# PS 18:1_24:0

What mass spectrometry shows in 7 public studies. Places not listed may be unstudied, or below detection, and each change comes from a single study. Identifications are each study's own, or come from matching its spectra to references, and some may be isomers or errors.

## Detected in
  Abram cells (Canis lupus familiaris) | 1 study
  Angus cells (Canis lupus familiaris) | 1 study
  Bliley cells (Canis lupus familiaris) | 1 study
  CML10C2 cells (Canis lupus familiaris) | 1 study
  CMT12 cells (Canis lupus familiaris) | 1 study
  CMT27 cells (Canis lupus familiaris) | 1 study
  CTAC cells (Canis lupus familiaris) | 1 study
  D17 cells (Canis lupus familiaris) | 1 study
  Den-HSA cells (Canis lupus familiaris) | 1 study
  HMPOS cells (Canis lupus familiaris) | 1 study
  McKinley cells (Canis lupus familiaris) | 1 study
  OS24 cells (Canis lupus familiaris) | 1 study
  OSA8 cells (Canis lupus familiaris) | 1 study
  PARKS cells (Canis lupus familiaris) | 1 study
  SB cells (Canis lupus familiaris) | 1 study
  STSA-1 cells (Canis lupus familiaris) | 1 study
  Tyler1 cells (Canis lupus familiaris) | 1 study
  tongue (Homo sapiens) | 1 study
  A375 cells (Homo sapiens) | 1 study
  U2OS cells (Homo sapiens) | 1 study
  MIA PaCa-2 cells (Homo sapiens) | 1 study
  RCC4 cells (Homo sapiens) | 1 study
  bone marrow-derived macrophages (Mus musculus) | 1 study

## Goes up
  ranolazine vs no ranolazine, in vemurafenib-resistant cells — human A375 melanoma cells — 3.4-fold (n=4)

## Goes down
  vemurafenib-resistant vs parental — human A375 melanoma cells — 2.1-fold (n=4)
  LPS plus IFNγ vs untreated — bone marrow-derived macrophages from mice — 2.6-fold (n=4)
  oral squamous cell carcinoma vs healthy contralateral tongue tissue — tongue epithelial tissue of oral cancer patients — 3.5-fold (n=10)